Proteins of the cytosolic fraction of mock-infected human A549 lung epithelial cells

A549 is a human lung adenocarcinoma cell line widely used as a model of airway epithelium in influenza research. Here the cells were mock-infected as controls in an influenza A virus time course. They were then broken open by gentle hypotonic lysis and separated by differential centrifugation into nuclear, organelle/membrane and cytosolic fractions. This page covers the soluble cytosolic fraction.

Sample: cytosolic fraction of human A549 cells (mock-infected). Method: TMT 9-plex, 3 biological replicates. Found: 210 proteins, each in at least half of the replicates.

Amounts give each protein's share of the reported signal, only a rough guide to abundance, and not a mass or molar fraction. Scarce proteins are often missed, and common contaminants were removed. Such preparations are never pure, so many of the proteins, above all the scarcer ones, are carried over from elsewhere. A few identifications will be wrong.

Gene,Description,Amount (%),Seen in,Usual location
PKM,Pyruvate kinase PKM,12,3/3,cytoplasm and nucleus
GAPDH,Glyceraldehyde-3-phosphate dehydrogenase,6,3/3,cytoplasm and cytosol
AKR1C3,Aldo-keto reductase family 1 member C3,3.8,3/3,cytoplasm
ENO1,Alpha-enolase,3.8,3/3,cytoplasm and cell membrane
LDHA,L-lactate dehydrogenase A chain,3.7,3/3,cytoplasm
ALDH1A1,Aldehyde dehydrogenase 1A1,3.7,3/3,cytoplasm and cytosol
AKR1B10,Aldo-keto reductase family 1 member B10,3.3,3/3,lysosome and secreted
AKR1C2,Aldo-keto reductase family 1 member C2,3.3,3/3,cytoplasm and cytosol
AKR1B1,Aldo-keto reductase family 1 member B1,3,3/3,cytoplasm
HSPA8,Heat shock cognate 71 kDa protein,2.6,3/3,cytoplasm and melanosome
ANXA1,Annexin A1,2.4,3/3,nucleus and cytoplasm
TKT,Transketolase,2.4,3/3,
HSP90AB1,Heat shock protein HSP 90-beta,2.3,3/3,cytoplasm and melanosome
ANXA2,Annexin A2,2.1,3/3,secreted and extracellular space
PGK1,Phosphoglycerate kinase 1,2,3/3,cytoplasm and cytosol
EEF1A1,Elongation factor 1-alpha 1,1.9,3/3,cytoplasm and nucleus
G6PD,Glucose-6-phosphate 1-dehydrogenase,1.9,3/3,cytoplasm and cytosol
PPIA,Peptidyl-prolyl cis-trans isomerase A,1.7,3/3,cytoplasm and secreted
PRDX1,Peroxiredoxin-1,1.7,3/3,cytoplasm and melanosome
LDHB,L-lactate dehydrogenase B chain,1.7,3/3,cytoplasm and mitochondrion
ALDOA,Fructose-bisphosphate aldolase A,1.7,3/3,cytoplasm and myofibril
S100A6,Protein S100-A6,1.6,3/3,nucleus and cytoplasm
TPI1,Triosephosphate isomerase,1.5,3/3,cytoplasm
YWHAG,14-3-3 protein gamma,1.3,3/3,cytoplasm and cytosol
GPI,Glucose-6-phosphate isomerase,1.2,3/3,cytoplasm and secreted
UGDH,UDP-glucose 6-dehydrogenase,1,3/3,
TUBA1B,Tubulin alpha-1B chain,0.97,3/3,cytoplasm and cytoskeleton
NQO1,NAD(P)H dehydrogenase [quinone] 1,0.94,3/3,cytoplasm and cytosol
FLNA,Filamin-A,0.86,3/3,cytoplasm and cell cortex
EEF2,Elongation factor 2,0.84,3/3,cytoplasm and nucleus
ANXA5,Annexin A5,0.83,3/3,
CFL1,Cofilin-1,0.73,3/3,nucleus and cytoplasm
TGM2,Protein-glutamine gamma-glutamyltransferase 2,0.67,3/3,cytoplasm and cytosol
UCHL1,Ubiquitin carboxyl-terminal hydrolase isozyme L1,0.63,3/3,cytoplasm and endoplasmic reticulum
TXN,Thioredoxin,0.59,3/3,nucleus and cytoplasm
ANXA4,Annexin A4,0.57,3/3,zymogen granule membrane
TALDO1,Transaldolase,0.54,3/3,nucleus and cytoplasm
UBA52,Ubiquitin-ribosomal protein eL40 fusion protein,0.53,3/3,cytoplasm and nucleus
TMSB4X,Thymosin beta-4,0.53,3/3,cytoplasm and cytoskeleton
ALDH3A1,"Aldehyde dehydrogenase, dimeric NADP-preferring",0.52,3/3,cytoplasm
TPM4,Tropomyosin alpha-4 chain,0.47,3/3,cytoplasm and cytoskeleton
NME2,Nucleoside diphosphate kinase B,0.45,3/3,cytoplasm and cell projection
PFN1,Profilin-1,0.45,3/3,cytoplasm and cytoskeleton
PTMA,Prothymosin alpha,0.41,3/3,nucleus
PTGR1,Prostaglandin reductase 1,0.39,3/3,cytoplasm
HSPB1,Heat shock protein beta-1,0.39,3/3,cytoplasm and nucleus
TUBB,Tubulin beta chain,0.36,3/3,cytoplasm and cytoskeleton
RPS16,Small ribosomal subunit protein uS9,0.36,3/3,cytoplasm and nucleus
PTMS,Parathymosin,0.34,3/3,
PEBP1,Phosphatidylethanolamine-binding protein 1,0.32,3/3,cytoplasm
ACTN4,Alpha-actinin-4,0.32,3/3,nucleus and cytoplasm
MYH9,Myosin-9,0.31,3/3,cytoplasm and cytoskeleton
NCL,Nucleolin,0.29,3/3,nucleus and nucleolus
YWHAZ,14-3-3 protein zeta/delta,0.29,3/3,cytoplasm and melanosome
TXNRD1,"Thioredoxin reductase 1, cytoplasmic",0.29,3/3,cytoplasm and nucleus
YWHAE,14-3-3 protein epsilon,0.28,3/3,nucleus and cytoplasm
SOD1,Superoxide dismutase [Cu-Zn],0.27,3/3,cytoplasm and nucleus
CALM3,Calmodulin-3,0.27,3/3,cytoplasm and cytoskeleton
VCP,Transitional endoplasmic reticulum ATPase,0.26,3/3,cytoplasm and cytosol
H2BC18,Histone H2B type 2-F,0.25,3/3,nucleus and chromosome
HSP90AA1,Heat shock protein HSP 90-alpha,0.25,3/3,nucleus and cytoplasm
KYNU,Kynureninase,0.24,3/3,cytoplasm and cytosol
RPS2,Small ribosomal subunit protein uS5,0.24,3/3,cytoplasm and nucleus
PGD,"6-phosphogluconate dehydrogenase, decarboxylating",0.23,3/3,cytoplasm
RACK1,Small ribosomal subunit protein RACK1,0.23,3/3,cell membrane and cytoplasm
RPS3A,Small ribosomal subunit protein eS1,0.22,3/3,cytoplasm and nucleus
PGAM1,Phosphoglycerate mutase 1,0.22,3/3,
HSPA1B,Heat shock 70 kDa protein 1B,0.21,3/3,cytoplasm and cytoskeleton
HNRNPAB,Heterogeneous nuclear ribonucleoprotein A/B,0.21,3/3,nucleus and cytoplasm
KRT8,"Keratin, type II cytoskeletal 8",0.21,3/3,cytoplasm and nucleus
VCL,Vinculin,0.21,3/3,cell membrane and cell junction
TRIM28,Transcription intermediary factor 1-beta,0.2,3/3,nucleus
CBR1,Carbonyl reductase [NADPH] 1,0.19,3/3,cytoplasm
DPYSL2,Dihydropyrimidinase-related protein 2,0.19,3/3,cytoplasm and cytosol
MYL6,Myosin light polypeptide 6,0.19,3/3,
TMSB10,Thymosin beta-10,0.18,3/3,cytoplasm and cytoskeleton
PCNA,Proliferating cell nuclear antigen,0.18,3/3,nucleus
SFN,14-3-3 protein sigma,0.18,3/3,cytoplasm and nucleus
PFDN2,Prefoldin subunit 2,0.16,3/3,nucleus and cytoplasm
LASP1,LIM and SH3 domain protein 1,0.15,3/3,cytoplasm and cell cortex
ACLY,ATP-citrate synthase,0.15,3/3,cytoplasm and cytosol
ACTG2,"Actin, gamma-enteric smooth muscle",0.15,3/3,cytoplasm and cytoskeleton
EEF1G,Elongation factor 1-gamma,0.15,3/3,
HNRNPU,Heterogeneous nuclear ribonucleoprotein U,0.14,3/3,nucleus and chromosome
TLN1,Talin-1,0.14,3/3,cell projection and ruffle membrane
SET,Protein SET,0.13,3/3,cytoplasm and cytosol
FASN,Fatty acid synthase,0.12,3/3,cytoplasm and melanosome
STIP1,Stress-induced-phosphoprotein 1,0.12,3/3,cytoplasm and nucleus
TUBB3,Tubulin beta-3 chain,0.12,3/3,cytoplasm and cytoskeleton
PARK7,Parkinson disease protein 7,0.12,3/3,cell membrane and cytoplasm
MT2A,Metallothionein-2,0.11,3/3,
EZR,Ezrin,0.11,3/3,apical cell membrane and cell projection
PFAS,Phosphoribosylformylglycinamidine synthase,0.1,3/3,cytoplasm
KRT18,"Keratin, type I cytoskeletal 18",0.1,3/3,nucleus and cytoplasm
FSCN1,Fascin,0.1,3/3,cytoplasm and cytosol
PSMA6,Proteasome subunit alpha type-6,0.1,3/3,cytoplasm and nucleus
RPL17,Large ribosomal subunit protein uL22,0.099,3/3,cytoplasm
H3-3A,Histone H3.3,0.096,3/3,nucleus and chromosome
NPEPPS,Puromycin-sensitive aminopeptidase,0.095,3/3,cytoplasm and cytosol
PPP2R1A,Serine/threonine-protein phosphatase 2A 65 kDa regulatory subunit A alpha isoform,0.093,3/3,cytoplasm and nucleus
MSN,Moesin,0.093,3/3,cell membrane and cytoplasm
TBCB,Tubulin-folding cofactor B,0.092,3/3,cytoplasm and cytoskeleton
CAND1,Cullin-associated NEDD8-dissociated protein 1,0.09,3/3,cytoplasm and nucleus
HMGB1,High mobility group protein B1,0.084,3/3,nucleus and chromosome
DSTN,Destrin,0.082,3/3,
RPS3,Small ribosomal subunit protein uS3,0.081,3/3,cytoplasm and nucleus
IGF2BP1,Insulin-like growth factor 2 mRNA-binding protein 1,0.079,3/3,nucleus and cytoplasm
PSMB6,Proteasome subunit beta type-6,0.075,3/3,cytoplasm and nucleus
CLTC,Clathrin heavy chain 1,0.075,3/3,cytoplasmic vesicle membrane and membrane
UBA1,Ubiquitin-like modifier-activating enzyme 1,0.073,3/3,cytoplasm and mitochondrion
PTBP1,Polypyrimidine tract-binding protein 1,0.071,3/3,nucleus
GSTP1,Glutathione S-transferase P,0.068,3/3,cytoplasm and mitochondrion
CAP1,Adenylyl cyclase-associated protein 1,0.067,3/3,cell membrane
PGM1,Phosphoglucomutase-1,0.067,3/3,cytoplasm
ATIC,Bifunctional purine biosynthesis protein ATIC,0.067,3/3,cytoplasm and cytosol
HNRNPA2B1,Heterogeneous nuclear ribonucleoproteins A2/B1,0.067,3/3,nucleus and nucleoplasm
CTTN,Src substrate cortactin,0.064,3/3,cytoplasm and cytoskeleton
FLNB,Filamin-B,0.062,3/3,cytoplasm and cell cortex
UBE2NL,Putative ubiquitin-conjugating enzyme E2 N-like,0.06,3/3,
PCBP2,Poly(rC)-binding protein 2,0.06,3/3,nucleus and cytoplasm
HSPE1,"10 kDa heat shock protein, mitochondrial",0.058,3/3,mitochondrion
PLIN3,Perilipin-3,0.056,3/3,lipid droplet and endosome membrane
RPL8,Large ribosomal subunit protein uL2,0.054,3/3,cytoplasm
KARS1,Lysine--tRNA ligase,0.054,3/3,cytoplasm and cytosol
AHCY,Adenosylhomocysteinase,0.053,3/3,cytoplasm and melanosome
PHPT1,14 kDa phosphohistidine phosphatase,0.051,3/3,cytoplasm
ACTN1,Alpha-actinin-1,0.051,3/3,cytoplasm and cytoskeleton
MIF,Macrophage migration inhibitory factor,0.05,3/3,secreted and cytoplasm
CPLX2,Complexin-2,0.049,3/3,cytoplasm and cytosol
PDCD6IP,Programmed cell death 6-interacting protein,0.049,3/3,cytoplasm and cytosol
YWHAQ,14-3-3 protein theta,0.046,3/3,cytoplasm
SH3BGRL3,SH3 domain-binding glutamic acid-rich-like protein 3,0.046,3/3,cytoplasm and cytosol
CNBP,CCHC-type zinc finger nucleic acid binding protein,0.042,3/3,nucleus and cytoplasm
EIF4B,Eukaryotic translation initiation factor 4B,0.042,3/3,
CAST,Calpastatin,0.04,3/3,
COTL1,Coactosin-like protein,0.04,3/3,cytoplasm and cytoskeleton
SSB,Lupus La protein,0.038,3/3,nucleus
CLIC1,Chloride intracellular channel protein 1,0.037,3/3,nucleus and cytoplasm
FKBP4,Peptidyl-prolyl cis-trans isomerase FKBP4,0.036,3/3,cytoplasm and cytosol
HSP90B1,Endoplasmin,0.036,3/3,endoplasmic reticulum and sarcoplasmic reticulum lumen
VBP1,Prefoldin subunit 3,0.033,3/3,cytoplasm and nucleus
SORD,Sorbitol dehydrogenase,0.032,3/3,mitochondrion and cell projection
GALE,UDP-glucose 4-epimerase,0.032,3/3,
HNRNPUL1,Heterogeneous nuclear ribonucleoprotein U-like protein 1,0.031,3/3,nucleus
HNRNPK,Heterogeneous nuclear ribonucleoprotein K,0.031,3/3,cytoplasm and nucleus
DHX9,ATP-dependent RNA helicase A,0.03,3/3,nucleus and nucleoplasm
PDCD5,Programmed cell death protein 5,0.03,3/3,
ME1,NADP-dependent malic enzyme,0.029,3/3,cytoplasm
H2AX,Histone H2AX,0.029,3/3,nucleus and chromosome
CCT8,T-complex protein 1 subunit theta,0.028,3/3,cytoplasm and cytoskeleton
EWSR1,RNA-binding protein EWS,0.028,3/3,nucleus and cytoplasm
PPIB,Peptidyl-prolyl cis-trans isomerase B,0.027,3/3,virion and endoplasmic reticulum
HSPA4,Heat shock 70 kDa protein 4,0.027,3/3,cytoplasm
MAP4,Microtubule-associated protein 4,0.026,3/3,cytoplasm and cytoskeleton
PCBP1,Poly(rC)-binding protein 1,0.024,3/3,nucleus and cytoplasm
CALR,Calreticulin,0.024,3/3,endoplasmic reticulum and cytoplasm
RUVBL2,RuvB-like 2,0.024,3/3,nucleus and nucleoplasm
CARS1,"Cysteine--tRNA ligase, cytoplasmic",0.024,3/3,cytoplasm
CBX3,Chromobox protein homolog 3,0.023,3/3,nucleus
STMN1,Stathmin,0.023,3/3,cytoplasm and cytoskeleton
PXN,Paxillin,0.022,3/3,cytoplasm and cytoskeleton
PSMA1,Proteasome subunit alpha type-1,0.021,3/3,cytoplasm and nucleus
EIF3CL,Eukaryotic translation initiation factor 3 subunit C-like protein,0.02,3/3,cytoplasm
MCM7,DNA replication licensing factor MCM7,0.019,3/3,nucleus and chromosome
YWHAB,14-3-3 protein beta/alpha,0.019,3/3,cytoplasm and melanosome
TARS1,"Threonine--tRNA ligase 1, cytoplasmic",0.019,3/3,cytoplasm
TAF15,TATA-binding protein-associated factor 2N,0.018,3/3,nucleus and cytoplasm
RNH1,Ribonuclease inhibitor,0.018,3/3,cytoplasm and nucleus
CCAR2,Cell cycle and apoptosis regulator protein 2,0.017,3/3,nucleus and cytoplasm
P4HB,Protein disulfide-isomerase,0.017,3/3,endoplasmic reticulum and melanosome
NHERF1,Na(+)/H(+) exchange regulatory cofactor NHE-RF1,0.016,3/3,cytoplasm and apical cell membrane
PPM1G,Protein phosphatase 1G,0.016,3/3,cytoplasm and membrane
CCT7,T-complex protein 1 subunit eta,0.015,3/3,cytoplasm
PSMD3,26S proteasome non-ATPase regulatory subunit 3,0.015,3/3,
CBX1,Chromobox protein homolog 1,0.013,3/3,nucleus
KHSRP,Far upstream element-binding protein 2,0.012,3/3,nucleus and cytoplasm
BASP1,Brain acid soluble protein 1,0.012,3/3,cell membrane and cell projection
PSMD1,26S proteasome non-ATPase regulatory subunit 1,0.01,3/3,
PDIA4,Protein disulfide-isomerase A4,0.0096,3/3,endoplasmic reticulum and melanosome
H1-3,Histone H1.3,0.0095,3/3,nucleus and chromosome
GSN,Gelsolin,0.0091,3/3,cytoplasm and cytoskeleton
TPM3,Tropomyosin alpha-3 chain,0.0085,3/3,cytoplasm and cytoskeleton
RPS4Y1,"Small ribosomal subunit protein eS4, Y isoform 1",0.008,3/3,
USP9X,Ubiquitin carboxyl-terminal hydrolase 9X,0.0074,3/3,cytoplasm and cytosol
PLEC,Plectin,0.0067,3/3,cytoplasm and cytoskeleton
NADSYN1,Glutamine-dependent NAD(+) synthetase,0.0064,3/3,
YBX1,Y-box-binding protein 1,0.0063,3/3,cytoplasm and nucleus
HSPD1,"60 kDa heat shock protein, mitochondrial",0.0062,3/3,mitochondrion
NASP,Nuclear autoantigenic sperm protein,0.0058,3/3,cytoplasm and nucleus
HUWE1,E3 ubiquitin-protein ligase HUWE1,0.0047,3/3,cytoplasm and nucleus
LAGE3,EKC/KEOPS complex subunit LAGE3,0.0042,3/3,cytoplasm and nucleus
SARS1,"Serine--tRNA ligase, cytoplasmic",0.004,3/3,cytoplasm and nucleus
CRKL,Crk-like protein,0.0038,3/3,
TUBB4B,Tubulin beta-4B chain,0.0037,3/3,cytoplasm and cytoskeleton
FUBP1,Far upstream element-binding protein 1,0.003,3/3,nucleus
MDH2,"Malate dehydrogenase, mitochondrial",0.0024,3/3,mitochondrion
NPM1,Nucleophosmin,0.0024,3/3,nucleus and nucleolus
SGTA,Small glutamine-rich tetratricopeptide repeat-containing protein alpha,0.0021,3/3,cytoplasm and nucleus
OGFR,Opioid growth factor receptor,0.0021,3/3,cytoplasm and nucleus
ILF2,Interleukin enhancer-binding factor 2,0.0016,3/3,nucleus and nucleolus
BAG3,BAG family molecular chaperone regulator 3,0.0015,3/3,nucleus and cytoplasm
CANX,Calnexin,0.0015,3/3,endoplasmic reticulum and mitochondrion
CCT3,T-complex protein 1 subunit gamma,0.0013,3/3,cytoplasm
KRT7,"Keratin, type II cytoskeletal 7",0.0013,3/3,cytoplasm
SP1,Transcription factor Sp1,0.0011,3/3,nucleus and cytoplasm
VIM,Vimentin,0.0011,3/3,cytoplasm and cytoskeleton
TUBA1C,Tubulin alpha-1C chain,0.00093,3/3,cytoplasm and cytoskeleton
HSPA5,Endoplasmic reticulum chaperone BiP,0.00036,2/3,endoplasmic reticulum and melanosome
RPLP1,Large ribosomal subunit protein P1,0.00022,2/3,
PA2G4,Proliferation-associated protein 2G4,0.00017,2/3,cytoplasm and nucleus

Glycolytic enzymes such as pyruvate kinase, GAPDH, enolase and lactate dehydrogenase lead the list. Detoxifying enzymes are also prominent, among them AKR1C2/3, AKR1B10, ALDH1A1, ALDH3A1 and NQO1. This fits A549 cells, which carry a KEAP1 mutation and so have constantly active NRF2 signalling.